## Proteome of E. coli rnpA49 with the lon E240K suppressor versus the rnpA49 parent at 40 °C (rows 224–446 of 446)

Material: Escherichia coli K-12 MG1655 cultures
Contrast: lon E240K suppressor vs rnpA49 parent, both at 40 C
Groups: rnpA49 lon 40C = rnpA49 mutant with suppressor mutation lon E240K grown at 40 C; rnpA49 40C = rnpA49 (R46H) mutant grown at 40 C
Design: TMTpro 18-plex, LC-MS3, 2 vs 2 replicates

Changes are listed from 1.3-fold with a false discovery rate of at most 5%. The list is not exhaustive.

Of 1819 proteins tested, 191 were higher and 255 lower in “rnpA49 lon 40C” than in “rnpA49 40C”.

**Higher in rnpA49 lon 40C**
gene,fold change,replicates agreeing
pth,1.5-fold,2/2
dgcJ,1.5-fold,2/2
aceE,1.5-fold,2/2
metAS,1.5-fold,2/2
gcl,1.5-fold,2/2
ggaR,1.5-fold,2/2
pyrC,1.5-fold,2/2
yghA,1.5-fold,2/2
yeiQ,1.5-fold,2/2
alaS,1.5-fold,2/2
intA,1.5-fold,2/2
rlmD,1.5-fold,2/2
pxpA,1.5-fold,2/2
ftsL,1.5-fold,2/2
speG,1.5-fold,2/2
rnb,1.5-fold,2/2
pabB,1.5-fold,2/2
dnaQ,1.5-fold,2/2
nfo,1.5-fold,2/2
upp,1.5-fold,2/2
ampH,1.5-fold,2/2
lolD,1.5-fold,2/2
rfbC,1.5-fold,2/2
groEL,1.5-fold,2/2
tatE,1.5-fold,2/2
ade,1.4-fold,2/2
nemA,1.4-fold,2/2
dcm,1.4-fold,2/2
yjbR,1.4-fold,2/2
cmoB,1.4-fold,2/2
hslO,1.4-fold,2/2
spy,1.4-fold,2/2
htpG,1.4-fold,2/2
yahK,1.4-fold,2/2
purF,1.4-fold,2/2
mfd,1.4-fold,2/2
yciE,1.4-fold,2/2
amiB,1.4-fold,2/2
ydgJ,1.4-fold,2/2
yjhU,1.4-fold,2/2
rsmF,1.4-fold,2/2
pheS,1.4-fold,2/2
rspR,1.4-fold,2/2
sbcC,1.4-fold,2/2
tatD,1.4-fold,2/2
idi,1.4-fold,2/2
glsA2,1.4-fold,2/2
ybaL,1.4-fold,2/2
rlmH,1.4-fold,2/2
poxB,1.4-fold,2/2
kch,1.4-fold,2/2
mdtF,1.4-fold,2/2
cfa,1.4-fold,2/2
ahr,1.4-fold,2/2
erpA,1.3-fold,2/2
ybaQ,1.3-fold,2/2
glf,1.3-fold,2/2
grpE,1.3-fold,2/2
yeaO,1.3-fold,2/2
mnmC,1.3-fold,2/2
gsk,1.3-fold,2/2
tus,1.3-fold,2/2
recC,1.3-fold,2/2
ftsQ,1.3-fold,2/2
sodA,1.3-fold,2/2
ackA,1.3-fold,2/2
eptC,1.3-fold,2/2
mnmG,1.3-fold,2/2
trmA,1.3-fold,2/2
moaE,1.3-fold,2/2
rcsD,1.3-fold,2/2
galT,1.3-fold,2/2
epd,1.3-fold,2/2
pflB,1.3-fold,2/2
xseA,1.3-fold,2/2
nudB,1.3-fold,2/2
purH,1.3-fold,2/2
ybgI,1.3-fold,2/2
lacI,1.3-fold,2/2
ynhG,1.3-fold,2/2

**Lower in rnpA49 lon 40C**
symbol,fold change,replicates agreeing
malE,1.7-fold,2/2
maeB,1.7-fold,2/2
araF,1.7-fold,2/2
msrC,1.7-fold,2/2
frdC,1.7-fold,2/2
betT,1.7-fold,2/2
yeaG,1.7-fold,2/2
rbsB,1.7-fold,2/2
hyaB,1.7-fold,2/2
mcbR,1.7-fold,2/2
fadI,1.7-fold,2/2
fucO,1.7-fold,2/2
betB,1.7-fold,2/2
icd,1.7-fold,2/2
patD,1.7-fold,2/2
ucpA,1.7-fold,2/2
mtfA,1.7-fold,2/2
dtd,1.7-fold,2/2
ndk,1.7-fold,2/2
uhpB,1.7-fold,2/2
garR,1.6-fold,2/2
psuG,1.6-fold,2/2
caiA,1.6-fold,2/2
ygiS,1.6-fold,2/2
sthA,1.6-fold,2/2
sucB,1.6-fold,2/2
lsrF,1.6-fold,2/2
yahO,1.6-fold,2/2
agp,1.6-fold,2/2
gltI,1.6-fold,2/2
lptC,1.6-fold,2/2
gatD,1.6-fold,2/2
sucA,1.6-fold,2/2
gatY,1.6-fold,2/2
otsB,1.6-fold,2/2
fiu,1.6-fold,2/2
nuoI,1.6-fold,2/2
aaeA,1.6-fold,2/2
proP,1.6-fold,2/2
fumA,1.6-fold,2/2
ybdL,1.6-fold,2/2
aphA,1.6-fold,2/2
yegR,1.6-fold,2/2
yehR,1.6-fold,2/2
cycA,1.6-fold,2/2
oppB,1.6-fold,2/2
arnA,1.5-fold,2/2
bsmA,1.5-fold,2/2
garK,1.5-fold,2/2
uxuA,1.5-fold,2/2
ydcK,1.5-fold,2/2
aldB,1.5-fold,2/2
dsdA,1.5-fold,2/2
ydcL,1.5-fold,2/2
glpD,1.5-fold,2/2
gpr,1.5-fold,2/2
argD,1.5-fold,2/2
yhiI,1.5-fold,2/2
pdxI,1.5-fold,2/2
ydhS,1.5-fold,2/2
yedJ,1.5-fold,2/2
yjhG,1.5-fold,2/2
dadX,1.5-fold,2/2
rbsK,1.5-fold,2/2
lsrR,1.5-fold,2/2
xylB,1.5-fold,2/2
fabA,1.5-fold,2/2
surE,1.5-fold,2/2
nagE,1.5-fold,2/2
puuR,1.5-fold,2/2
uxaA,1.5-fold,2/2
metF,1.5-fold,2/2
betI,1.5-fold,2/2
lacZ,1.5-fold,2/2
malM,1.5-fold,2/2
aceK,1.5-fold,2/2
glcB,1.5-fold,2/2
ynjA,1.5-fold,2/2
fimC,1.5-fold,2/2
hisP,1.5-fold,2/2
sufA,1.5-fold,2/2
oppC,1.4-fold,2/2
frdB,1.4-fold,2/2
yheO,1.4-fold,2/2
pspB,1.4-fold,2/2
hisJ,1.4-fold,2/2
sbp,1.4-fold,2/2
macA,1.4-fold,2/2
fepB,1.4-fold,2/2
minD,1.4-fold,2/2
glnH,1.4-fold,2/2
BWG_0858,1.4-fold,2/2
ybdF,1.4-fold,2/2
rplL,1.4-fold,2/2
yajC,1.4-fold,2/2
feaB,1.4-fold,2/2
trpA,1.4-fold,2/2
yebY,1.4-fold,2/2
hdhA,1.4-fold,2/2
ypfN,1.4-fold,2/2
yihI,1.4-fold,2/2
hemX,1.4-fold,2/2
yebG,1.4-fold,2/2
nusG,1.4-fold,2/2
ilvE,1.4-fold,2/2
ydgA,1.4-fold,2/2
yqeA,1.4-fold,2/2
rmuC,1.4-fold,2/2
ilvD,1.4-fold,2/2
mppA,1.4-fold,2/2
nlpE,1.4-fold,2/2
xylA,1.4-fold,2/2
metQ,1.4-fold,2/2
yniA,1.4-fold,2/2
dacC,1.4-fold,2/2
oppD,1.4-fold,2/2
dedA,1.4-fold,2/2
yhbP,1.4-fold,2/2
murQ,1.4-fold,2/2
malK,1.4-fold,2/2
yihX,1.4-fold,2/2
fbaB,1.3-fold,2/2
kdgK,1.3-fold,2/2
pepT,1.3-fold,2/2
frr,1.3-fold,2/2
hupA,1.3-fold,2/2
nuoF,1.3-fold,2/2
gcvT,1.3-fold,2/2
gnsB,1.3-fold,2/2
efp,1.3-fold,2/2
ycgL,1.3-fold,2/2
csrA,1.3-fold,2/2
cpdB,1.3-fold,2/2
uspG,1.3-fold,2/2
nuoC,1.3-fold,2/2
clsA,1.3-fold,2/2
gltL,1.3-fold,2/2
lsrB,1.3-fold,2/2
cpxA,1.3-fold,2/2
gdhA,1.3-fold,2/2
glk,1.3-fold,2/2
nuoB,1.3-fold,2/2
blc,1.3-fold,2/2